## RHTO_06989, Peptide hydrolase, Rhodotorula toruloides

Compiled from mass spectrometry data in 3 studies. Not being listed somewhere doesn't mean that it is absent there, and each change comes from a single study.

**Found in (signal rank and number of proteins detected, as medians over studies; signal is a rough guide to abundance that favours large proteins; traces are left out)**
  cultured cells: #1400 of 3000 (2 studies, 830 to 2000)

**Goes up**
  120 h stationary phase vs 48 h exponential phase, in Rhodotorula toruloides cells grown on xylose in batch bioreactors: 2.2x (n=3)
  168 h late stationary phase vs 48 h exponential phase, in Rhodotorula toruloides cells grown on xylose in batch bioreactors: 2.1x (n=3)
  xylose vs glucose as carbon source, exponential phase, in Rhodotorula toruloides CCT 7815 cells grown in batch bioreactors in chemically defined mineral medium: 43x (n=2)